Title: Gallus gallus PTRH2 (Aminoacyl-tRNA hydrolase)

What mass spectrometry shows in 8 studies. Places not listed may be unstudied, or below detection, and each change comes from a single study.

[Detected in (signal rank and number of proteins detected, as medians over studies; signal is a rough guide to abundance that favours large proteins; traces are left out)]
  chondrogenic micromass culture: #1700 of 5900 (1 study)
  DT40 cells: #2000 of 5100 (2 studies, 1200 to 2700)
  liver: #2100 of 5300 (1 study)
  midbrain: #2400 of 5800 (1 study)
  brain: #2800 of 6300 (1 study)
  bursa of Fabricius (Gallus gallus with Reticuloendotheliosis virus): #3600 of 5600 (1 study)

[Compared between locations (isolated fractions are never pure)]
  migrasomes (collagen) vs cell body, in Gallus gallus embryo cells: 2.1× higher (n=3)